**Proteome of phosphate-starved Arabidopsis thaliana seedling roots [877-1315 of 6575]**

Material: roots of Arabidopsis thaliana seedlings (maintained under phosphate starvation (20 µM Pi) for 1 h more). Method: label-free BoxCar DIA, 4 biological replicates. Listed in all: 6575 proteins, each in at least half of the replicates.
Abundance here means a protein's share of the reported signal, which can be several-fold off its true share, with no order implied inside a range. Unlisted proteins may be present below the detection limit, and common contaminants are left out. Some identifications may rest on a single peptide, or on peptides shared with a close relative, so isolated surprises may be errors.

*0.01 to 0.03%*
gene	name
4CL1	4-coumarate--CoA ligase 1
AAE1	Butanoate--CoA ligase AAE1
AAO3	Abscisic-aldehyde oxidase
AAP19-1	AP-1 complex subunit sigma-1
ABA2	Xanthoxin dehydrogenase
ABCB4	ABC transporter B family member 4
ABCC8	ABC transporter C family member 8
ABCE2	ABC transporter E family member 2
ACA11	Putative calcium-transporting ATPase 11, plasma membrane-type
ACA9	Calcium-transporting ATPase 9, plasma membrane-type
ACC1	Acetyl-CoA carboxylase 1
ACO4	1-aminocyclopropane-1-carboxylate oxidase 4
ACS	Acetyl-coenzyme A synthetase, chloroplastic/glyoxysomal
ACX4	Acyl-coenzyme A oxidase 4, peroxisomal
AHA2	ATPase 2, plasma membrane-type
AIG2B	Protein AIG2 B
ALDH11A3	NADP-dependent glyceraldehyde-3-phosphate dehydrogenase
ALDH2B7	Aldehyde dehydrogenase family 2 member B7, mitochondrial
ALDH6B2	Methylmalonate-semialdehyde dehydrogenase [acylating], mitochondrial
AMPD	AMP deaminase
AP1M2	AP-1 complex subunit mu-2
AP2M	AP-2 complex subunit mu
AP4M	AP-4 complex subunit mu
APP1	Aminopeptidase P1
APT1	Adenine phosphoribosyltransferase 1, chloroplastic
APX3	L-ascorbate peroxidase 3
ARA1	L-arabinokinase
ARD3	Acireductone dioxygenase 3
ASD1	Alpha-L-arabinofuranosidase 1
ASNAP2	Alpha-soluble NSF attachment protein 2
At1g04430	Probable methyltransferase PMT8
At1g06620	1-aminocyclopropane-1-carboxylate oxidase homolog 1
At1g06840	Probable LRR receptor-like serine/threonine-protein kinase At1g06840
At1g08110	Lactoylglutathione lyase
At1g09620	Leucine--tRNA ligase, cytoplasmic
At1g12200	Flavin-containing monooxygenase FMO GS-OX-like 2
At1g12230	transaldolase
AT1G15820.1	
At1g18270	Ketose-bisphosphate aldolase class-II family protein
At1g19450	Sugar transporter ERD6-like 4
At1g20880	RNA-binding (RRM/RBD/RNP motifs) family protein
AT1G25570.1	
At1g26750	Small ribosomal subunit protein mS23
At1g26850	Probable methyltransferase PMT2
At1g28680	(thale cress) hypothetical protein
At1g30630	Coatomer subunit epsilon-1
At1g33600	Leucine-rich repeat (LRR) family protein
At1g36280	Adenylosuccinate lyase
AT1G45201.1	
AT1G48860.1	
AT1G49670.1	
AT1G51850.1	
At1g55450	S-adenosyl-L-methionine-dependent methyltransferases superfamily protein
At1g59960	NADP-dependent oxidoreductase domain-containing protein
At1g65270	ER membrane protein complex subunit 10
At1g72550	Phenylalanine--tRNA ligase beta subunit, cytoplasmic
At1g77350	(thale cress) hypothetical protein
At1g77840	Probable eukaryotic translation initiation factor 5-2
At1g80500	Trafficking protein particle complex subunit 2
At2g03510	Expressed protein
At2g21190	ER lumen protein retaining receptor family protein
At2g22230	3-hydroxyacyl-[acyl-carrier-protein] dehydratase
At2g23930	Probable small nuclear ribonucleoprotein G
At2g29300/At2g29320	Tropinone reductase homolog At2g29300
At2g38710	Uncharacterized protein At2g38710
At2g39420	Putative phospholipase
At2g40660	Nucleic acid-binding, OB-fold-like protein
At2g41380	(thale cress) hypothetical protein
At2g44540/At2g44550/At2g44570	Endoglucanase 12
At2g45750	Probable methyltransferase PMT16
AT2G46890	Oxidoreductase
At2g47540	Pollen Ole e 1 allergen and extensin family protein
At3g01010	(thale cress) hypothetical protein
At3g03270	(thale cress) hypothetical protein
At3g03920	Putative H/ACA ribonucleoprotein complex subunit 1-like protein 1
At3g04600	Tryptophan--tRNA ligase, cytoplasmic
At3g07320	glucan endo-1,3-beta-D-glucosidase
At3g12180	Protein cornichon homolog 1
At3g13160	Small ribosomal subunit protein mS79 (rPPR3b)
At3g17940	Aldose 1-epimerase
At3g18860	Transducin family protein / WD-40 repeat family protein
At3g19340	Aminopeptidase (DUF3754)
At3g19990	Uncharacterized protein At3g19990
At3g22850	(thale cress) hypothetical protein
At3g26450	Major latex protein, putative
At3g26720	Alpha-mannosidase At3g26720
At3g32280	ATP-dependent helicase family protein
At3g46270	Malectin-like domain-containing protein
At3g46450	SEC14 cytosolic factor family protein / phosphoglyceride transfer family protein
At3g51000	soluble epoxide hydrolase
At3g51330	Eukaryotic aspartyl protease family protein
At3g55430	glucan endo-1,3-beta-D-glucosidase
At3g58600	Adaptin ear-binding coat-associated protein 1 NECAP-1
At3g59020	Importin beta-like SAD2 homolog
At4g21580	Enoyl reductase (ER) domain-containing protein
At4g22490	RCc3-like protein
At4g22505	Bifunctional inhibitor/lipid-transfer protein/seed storage 2S albumin superfamily protein
At4g23620	Ribosomal protein L25/Gln-tRNA synthetase, anti-codon-binding domain-containing protein
At4g24330	At4g24330
At4g25660	At4g25660
At4g27585	Band 7 domain-containing protein
At4g28440	Uncharacterized protein At4g28440
At4g28940	Phosphorylase superfamily protein
At4g30010	AT4g30010/F6G3_40
At4g31340	Uncharacterized protein At4g31340
At4g35850	Pentatricopeptide repeat-containing protein At4g35850, mitochondrial
At4g36945	PI-PLC X domain-containing protein At5g67130
At4g38870	Putative F-box protein At4g38870
At5g01750	Protein LURP-one-related 15
At5g02050	At5g02050
AT5G04750.1	
At5g04830	(thale cress) hypothetical protein
AT5G05520.1	
At5g10730	NAD(P)-binding domain-containing protein
At5g10920	Argininosuccinate lyase, chloroplastic
At5g11420	BIIDXI-like protein At5g11420
At5g19510	Elongation factor 1-beta 2
At5g19680	Protein phosphatase 1 regulatory inhibitor subunit PPP1R7 homolog
At5g20400	(thale cress) hypothetical protein
At5g25070	Neurofilament light protein
At5g25770	Alpha/beta-Hydrolases superfamily protein
AT5G25780.1	
At5g26190	Cysteine/Histidine-rich C1 domain family protein
AT5G36210.1	
At5g38830	Cysteine--tRNA ligase 2, cytoplasmic
AT5G40510.1	
AT5G42150.1	
AT5G43400.1	
At5g43830	DUF3700 domain-containing protein
At5g44550	CASP-like protein 1B1
At5g44730	(thale cress) hypothetical protein
AT5G45500.1	
At5g45510	Probable disease resistance protein At5g45510
At5g49900	Non-lysosomal glucosylceramidase
At5g54750	Trafficking protein particle complex subunit
AT5G54870.1	
At5g55610	Isopentenyl-diphosphate delta-isomerase
At5g61910	DCD (Development and Cell Death) domain protein
At5g62340	(thale cress) hypothetical protein
AT5G62690.1	
At5g65225	Uncharacterized protein
ATX3	Histone-lysine N-methyltransferase ATX3
BCA1	Beta carbonic anhydrase 1, chloroplastic
BCA3	Beta carbonic anhydrase 3
BCA5	Beta carbonic anhydrase 5, chloroplastic
BCAT4	Methionine aminotransferase BCAT4
BCAT5	Branched-chain-amino-acid aminotransferase 5, chloroplastic
BETAA-AD	Beta-adaptin-like protein A
BETAB-AD	Beta-adaptin-like protein B
BGLU15	Beta-glucosidase 15
BGLU16	Beta-glucosidase 16
BGLU18	Beta-D-glucopyranosyl abscisate beta-glucosidase
BGLU44	Beta-glucosidase 44
BIG3	Brefeldin A-inhibited guanine nucleotide-exchange protein 3
BOB1	Protein BOBBER 1
CAND1	Cullin-associated NEDD8-dissociated protein 1
CARA	Carbamoyl phosphate synthase small chain, chloroplastic
CATHB2	Cathepsin B-like protease 2
CBR1	NADH--cytochrome b5 reductase 1
CCT2	T-complex protein 1 subunit beta
CCT4	T-complex protein 1 subunit delta
CCT7	T-complex protein 1 subunit eta
CGS1	Cystathionine gamma-synthase 1, chloroplastic
CHC2	Clathrin heavy chain 2
CLB	Calcium-dependent lipid-binding protein
CLC-C	Chloride channel protein CLC-c
CML20	Probable calcium-binding protein CML20
COX1	Cytochrome c oxidase subunit 1
CPN10	10 kDa chaperonin, mitochondrial
CPN20	20 kDa chaperonin, chloroplastic
CPN60A1	Chaperonin 60 subunit alpha 1, chloroplastic
CPSF73-I	Cleavage and polyadenylation specificity factor subunit 3-I
CRT3	Calreticulin-3
CSI1	Protein CELLULOSE SYNTHASE INTERACTIVE 1
CSLD3/CSLD2	Cellulose synthase-like protein D3
CuAOgamma1	Amine oxidase [copper-containing] gamma 1
CuAOzeta	Amine oxidase [copper-containing] zeta, peroxisomal
CYP20-3	Peptidyl-prolyl cis-trans isomerase CYP20-3, chloroplastic
CYP705A5	Cytochrome P450 705A5
CYP81D1	Cytochrome P450 81D1
CYP83A1	Cytochrome P450 83A1
CYP83B1	Cytochrome P450 83B1
CYS4	Cysteine proteinase inhibitor 4
CYSC1	Bifunctional L-3-cyanoalanine synthase/cysteine synthase C1, mitochondrial
CYT1	Mannose-1-phosphate guanylyltransferase 1
DDB1A	DNA damage-binding protein 1a
DHDPS1	4-hydroxy-tetrahydrodipicolinate synthase 1, chloroplastic
DIR6	Dirigent protein 6
DJ1F	DJ-1 protein homolog F
DRP2A	Dynamin-2A
DRT101	Phosphoacetylglucosamine mutase
ECI2	Enoyl-CoA delta isomerase 2, peroxisomal
EMB3003	Dihydrolipoyllysine-residue acetyltransferase component 5 of pyruvate dehydrogenase complex, chloroplastic
ENODL15	Early nodulin-like protein 15
EXL4	Protein EXORDIUM-like 4
EXO70C2	Exocyst complex component EXO70C2
EXO84B	Exocyst complex component EXO84B
FACE1	CAAX prenyl protease 1 homolog
FAH	Fumarylacetoacetase
FAHD1	Oxaloacetate tautomerase FAHD1, mitochondrial
FAX1	Protein FATTY ACID EXPORT 1, chloroplastic
FER	Receptor-like protein kinase FERONIA
FLA6	Fasciclin-like arabinogalactan protein 6
FQR1	NAD(P)H dehydrogenase (quinone) FQR1
GAL1	Galactokinase
GAMMA-ADR	AP-1 complex subunit gamma-1
GAMMACA1	Gamma carbonic anhydrase 1, mitochondrial
GAMMACAL2	Gamma carbonic anhydrase-like 2, mitochondrial
GAPA2	Glyceraldehyde-3-phosphate dehydrogenase GAPA2, chloroplastic
GAPCP1	Glyceraldehyde-3-phosphate dehydrogenase GAPCP1, chloroplastic
GASA1	Gibberellin-regulated protein 1
GAT1_2.1	Putative glutamine amidotransferase GAT1_2.1
GDI1	Guanosine nucleotide diphosphate dissociation inhibitor 1
GDPD5	Glycerophosphodiester phosphodiesterase GDPD5
GDPDL4	Glycerophosphodiester phosphodiesterase GDPDL4
GER2	Putative GDP-L-fucose synthase 2
GET3A	ATPase GET3A
GI	Protein GIGANTEA
GLDP1	Glycine dehydrogenase (decarboxylating) 1, mitochondrial
GLN1-3	Glutamine synthetase cytosolic isozyme 1-3
GLO1	Glycolate oxidase 1
GLO2	Glycolate oxidase 2
GLP4	Germin-like protein subfamily 2 member 1
GLY3	Persulfide dioxygenase ETHE1 homolog, mitochondrial
GPX2	Probable glutathione peroxidase 2
GRF2	14-3-3-like protein GF14 omega
GRF3	14-3-3-like protein GF14 psi
GSDA	Guanosine deaminase
GSH1	Glutamate--cysteine ligase, chloroplastic
GSTF7	Glutathione S-transferase F7
GSTU13	Glutathione S-transferase U13
GSTU25	Glutathione S-transferase U25
GSTU27	Glutathione S-transferase U27
GSTZ1	Glutathione S-transferase Z1
GULLO2	L-gulonolactone oxidase 2
HDT1	Histone deacetylase HDT1
HEXO3	Beta-hexosaminidase 3
HIR4	Hypersensitive-induced response protein 4
HISN1A	ATP phosphoribosyltransferase 1, chloroplastic
HLB1	Protein HLB1
HMG1	3-hydroxy-3-methylglutaryl-coenzyme A reductase 1
HOL1	Thiocyanate methyltransferase 1
HSP90-1	Heat shock protein 90-1
HSP90-2	Heat shock protein 90-2
HSP90-6	Heat shock protein 90-6, mitochondrial
HSR4	Protein HYPER-SENSITIVITY-RELATED 4
HXK1	Hexokinase-1
IAR4	Pyruvate dehydrogenase E1 component subunit alpha-2, mitochondrial
IGMT5	Indole glucosinolate O-methyltransferase 5
ILA	Protein ILITYHIA
ILL2	IAA-amino acid hydrolase ILR1-like 2
IMPA1	Importin subunit alpha-1
IMPA4	Importin subunit alpha-4
JAL10	Jacalin-related lectin 10
JAL35	Jacalin-related lectin 35
JAL9	Jacalin-related lectin 9
JOX2	Jasmonate-induced oxygenase 2
KAT1	3-ketoacyl-CoA thiolase 1, peroxisomal
KDSA2	2-dehydro-3-deoxyphosphooctonate aldolase 2
LAP2	Leucine aminopeptidase 2, chloroplastic
LEA14	Probable desiccation-related protein LEA14
LIGB	Extradiol ring-cleavage dioxygenase
LPD1	Dihydrolipoyl dehydrogenase 1, chloroplastic
LSM7	Sm-like protein LSM7
LTA2	Dihydrolipoyllysine-residue acetyltransferase component 4 of pyruvate dehydrogenase complex, chloroplastic
LTPG11	Non-specific lipid transfer protein GPI-anchored 11
LTPG20	Non-specific lipid transfer protein GPI-anchored 20
LYSA1	Diaminopimelate decarboxylase 1, chloroplastic
MAG2	RINT1-like protein MAG2
MAGO	Protein mago nashi homolog
MAM3	Methylthioalkylmalate synthase 3, chloroplastic
MDN1	Midasin
MED15A	Mediator of RNA polymerase II transcription subunit 15a
MGL	Methionine gamma-lyase
MPK11	Mitogen-activated protein kinase 11
MRSA2	Peptide methionine sulfoxide reductase A2
MSL9	Mechanosensitive ion channel protein 9
MTHFR2	Methylenetetrahydrofolate reductase (NADH) 2
MUR1	GDP-mannose 4,6 dehydratase 2
MUR4/At4g20460/At5g44480	UDP-arabinose 4-epimerase 1
MVD1	Diphosphomevalonate decarboxylase MVD1, peroxisomal
NAA15	N-terminal acetyltransferase A complex auxiliary subunit NAA15
NAD-ME1	NAD-dependent malic enzyme 1, mitochondrial
NADP-ME4	NADP-dependent malic enzyme 4, chloroplastic
NBP35	Cytosolic Fe-S cluster assembly factor NBP35
NCL	Sodium/calcium exchanger NCL
NDB2	External alternative NAD(P)H-ubiquinone oxidoreductase B2, mitochondrial
NHL1	NDR1/HIN1-like protein 1
NIA2	Nitrate reductase [NADH] 2
NPF8.3	Protein NRT1/ PTR FAMILY 8.3
NUDT1	Nudix hydrolase 1
NUDT7	Nudix hydrolase 7
OMT1	Flavone 3'-O-methyltransferase 1
OOP	Organellar oligopeptidase A, chloroplastic/mitochondrial
OPR3	12-oxophytodienoate reductase 3
OST1B	Dolichyl-diphosphooligosaccharide--protein glycosyltransferase subunit 1B
OTU1	OVARIAN TUMOR DOMAIN-containing deubiquitinating enzyme 1
P5CSB	Delta-1-pyrroline-5-carboxylate synthase B
PAB2	Proteasome subunit alpha type-2-B
PAP1	Probable inactive purple acid phosphatase 1
PAP3	Probable plastid-lipid-associated protein 3, chloroplastic
PAS2	Very-long-chain (3R)-3-hydroxyacyl-CoA dehydratase PASTICCINO 2
PAT	Bifunctional aspartate aminotransferase and glutamate/aspartate-prephenate aminotransferase
PBE1	Proteasome subunit beta type-5-A
PBF1	Proteasome subunit beta type-1
PBP2	PYK10-binding protein 2
PCK1	Phosphoenolpyruvate carboxykinase (ATP) 1
PCRK1	Serine/threonine-protein kinase PCRK1
PDH-E1 ALPHA	Pyruvate dehydrogenase E1 component subunit alpha-3, chloroplastic
PDIL1-3	Protein disulfide isomerase-like 1-3
PDIL2-3	Protein disulfide-isomerase 2-3
PDR2	Probable manganese-transporting ATPase PDR2
PER12	Peroxidase 12
PER16	Peroxidase 16
PER22	Peroxidase 22
PER30	Peroxidase 30
PER31	Peroxidase 31
PER35	Peroxidase 35
PER38	Peroxidase 38
PFP-ALPHA2	Pyrophosphate--fructose 6-phosphate 1-phosphotransferase subunit alpha 2
PGD1	6-phosphogluconate dehydrogenase, decarboxylating 1, chloroplastic
PGD2	6-phosphogluconate dehydrogenase, decarboxylating 2
PGMP	Phosphoglucomutase, chloroplastic
PHB3	Prohibitin-3, mitochondrial
PILS5	Protein PIN-LIKES 5
PIP	Proline iminopeptidase
PIP1-1	Aquaporin PIP1-1
PIP1-3	Aquaporin PIP1-3
PIP2-1	Aquaporin PIP2-1
PIP2-2	Aquaporin PIP2-2
PIP2-7	Aquaporin PIP2-7
PIRL9	Plant intracellular Ras-group-related LRR protein 9
PKP2	Plastidial pyruvate kinase 2
PLP3B	Thioredoxin domain-containing protein PLP3B
PME17	Probable pectinesterase/pectinesterase inhibitor 17
PME24	Putative pectinesterase/pectinesterase inhibitor 24
PP2AB2	Serine/threonine protein phosphatase 2A 55 kDa regulatory subunit B beta isoform
PPA6	Soluble inorganic pyrophosphatase 6, chloroplastic
PPI1	Proton pump-interactor 1
PRA1A3	PRA1 family protein A3
PRP19B	Pre-mRNA-processing factor 19 homolog 2
PRP8A	Pre-mRNA-processing-splicing factor 8A
psbC	Photosystem II CP43 reaction center protein
PSL5	Probable glucan 1,3-alpha-glucosidase
PTEN2A	Phosphatidylinositol 3,4,5-trisphosphate 3-phosphatase and protein-tyrosine-phosphatase PTEN2A
PURA	Adenylosuccinate synthetase, chloroplastic
PXG4	Probable peroxygenase 4
PYD1	Dihydropyrimidine dehydrogenase (NADP(+)), chloroplastic
PYR4	Dihydroorotase, mitochondrial
QCR9	Cytochrome b-c1 complex subunit 9, mitochondrial
RABA5A	Ras-related protein RABA5a
RACK1B	Small ribosomal subunit protein RACK1y
RAD52-2	DNA repair RAD52-like protein 2, chloroplastic
RBG2	Glycine-rich RNA-binding protein 2, mitochondrial
RBG5	Glycine-rich RNA-binding protein 5, mitochondrial
RH6	DEAD-box ATP-dependent RNA helicase 6
RIBA2	Monofunctional riboflavin biosynthesis protein RIBA 2, chloroplastic
RNS1	Ribonuclease 1
RPL10AA	Large ribosomal subunit protein uL1z
RPL18B	Large ribosomal subunit protein eL18y
RPL19A	Large ribosomal subunit protein eL19x
RPL26A	Large ribosomal subunit protein uL24z
RPL35C	Large ribosomal subunit protein uL29x
RPL4D	Large ribosomal subunit protein uL4y
RPL5	Large ribosomal subunit protein uL5c
RPL7C	Large ribosomal subunit protein uL30x
RPN12A	26S proteasome non-ATPase regulatory subunit 8 homolog A
RPN3B	26S proteasome non-ATPase regulatory subunit 3 homolog B
RPN6	26S proteasome non-ATPase regulatory subunit 11 homolog
RPN9B	26S proteasome non-ATPase regulatory subunit 13 homolog B
RPP1C	Large ribosomal subunit protein P1y
RPS12	Small ribosomal subunit protein uS12m
RPS15A	Small ribosomal subunit protein uS19u
RPS25B	Small ribosomal subunit protein eS25y
RPS25E	Small ribosomal subunit protein eS25w
RPS3AA	Small ribosomal subunit protein eS1z
RPS3C	Small ribosomal subunit protein uS3x
RPT5A	26S proteasome regulatory subunit 6A homolog A
S-ACP-DES6	Stearoyl-[acyl-carrier-protein] 9-desaturase 6, chloroplastic
SAM2	S-adenosylmethionine synthase 2
SEC24A	Protein transport protein SEC24 A
SEC5B	Exocyst complex component SEC5B
SEOB	Protein SIEVE ELEMENT OCCLUSION B
SKI2	DExH-box ATP-dependent RNA helicase DExH11
SNF4	Sucrose nonfermenting 4-like protein
SOT16	Cytosolic sulfotransferase 16
SPDSYN1	Spermidine synthase 1
SPMS	Spermine synthase
SPP	Signal peptide peptidase
SPP1	Probable sucrose-phosphatase 1
SPS4	Sucrose-phosphate synthase 4
SRP14	Signal recognition particle 14 kDa protein
SSL10	Protein STRICTOSIDINE SYNTHASE-LIKE 10
SSL7	Protein STRICTOSIDINE SYNTHASE-LIKE 7
STR1	Thiosulfate/3-mercaptopyruvate sulfurtransferase 1, mitochondrial
STR17	Rhodanese-like domain-containing protein 17
STR18	Thiosulfate sulfurtransferase 18
STT3B	Dolichyl-diphosphooligosaccharide--protein glycosyltransferase subunit STT3B
SYNC1	Asparagine--tRNA ligase, cytoplasmic 1
SYNC3	Asparagine--tRNA ligase, cytoplasmic 3
SYP132	Syntaxin-132
TAT	Tyrosine aminotransferase
TBL35	Protein trichome birefringence-like 35
TET8	Tetraspanin-8
TIC20-II	Protein TIC 20-II, chloroplastic
TIC32	Short-chain dehydrogenase TIC 32, chloroplastic
TIF3F1	Eukaryotic translation initiation factor 3 subunit F
TIF3I1	Eukaryotic translation initiation factor 3 subunit I
TIL	Temperature-induced lipocalin-1
TIP1-1	Aquaporin TIP1-1
TIP2-3	Aquaporin TIP2-3
TIP41L	TIP41-like protein
TMN1	Transmembrane 9 superfamily member 1
TMN11	Transmembrane 9 superfamily member 11
TMN9	Transmembrane 9 superfamily member 9
TOC34	Translocase of chloroplast 34, chloroplastic
TOPP2	Serine/threonine-protein phosphatase PP1 isozyme 2
TPL	Protein TOPLESS
TPS11	Probable alpha,alpha-trehalose-phosphate synthase [UDP-forming] 11
TPS25	Terpenoid synthase 25
TPS8	Probable alpha,alpha-trehalose-phosphate synthase [UDP-forming] 8
TRN1	Transportin-1
TRX9	Thioredoxin H9
UBC9/UBC8/UBC10	SUMO-conjugating enzyme UBC9
UBP13	Ubiquitin C-terminal hydrolase 13
UGP3	UTP--glucose-1-phosphate uridylyltransferase 3, chloroplastic
UGT71C1	Flavonol 3-O-glucosyltransferase UGT71C1
UGT74C1	UDP-glycosyltransferase 74C1
UPL1	E3 ubiquitin-protein ligase UPL1
UXS4	UDP-glucuronic acid decarboxylase 4
VAMP721	Vesicle-associated membrane protein 721
VCS	Enhancer of mRNA-decapping protein 4
VPS26A	Vacuolar protein sorting-associated protein 26A
VPS51	Vacuolar protein sorting-associated protein 51 homolog
VSR6	Vacuolar-sorting receptor 6
WNK4	Probable serine/threonine-protein kinase WNK4
XTH14	Xyloglucan endotransglucosylase/hydrolase protein 14
XTH4	Xyloglucan endotransglucosylase/hydrolase protein 4
YIP4B	Protein YIP4b